Title: XK-related protein 4 (Xkr4) in Rattus norvegicus [Q5GH59]

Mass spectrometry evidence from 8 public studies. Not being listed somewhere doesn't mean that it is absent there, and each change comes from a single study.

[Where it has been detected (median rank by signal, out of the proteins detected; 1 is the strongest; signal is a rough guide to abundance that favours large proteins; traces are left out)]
- medial prefrontal cortex | no. 1900 of 4500 (1 study)
- nucleus accumbens | no. 2600 of 5900 (2 studies, 1700 to 3400)
- hippocampus | no. 3200 of 6800 (4 studies, 2800 to 3500)
- lateral septum | no. 2600 of 3800 (1 study)
- frontal cortex | no. 4300 of 6700 (1 study)